## Protocadherin alpha-9 (PCDHA9), Homo sapiens

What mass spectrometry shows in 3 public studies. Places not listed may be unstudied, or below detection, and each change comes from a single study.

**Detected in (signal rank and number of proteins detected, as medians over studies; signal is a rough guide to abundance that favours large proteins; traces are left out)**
  midbrain organoids | #4100 of 6300 (1 study)

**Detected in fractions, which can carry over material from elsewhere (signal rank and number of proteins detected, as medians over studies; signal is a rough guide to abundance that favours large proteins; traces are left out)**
  Man-13 embryonic stem cells, culture medium | #240 of 2300 (1 study)

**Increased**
  adrenal gland tissue from children; adrenocortical tumour vs normal adrenal tissue: 1.5x (n=32)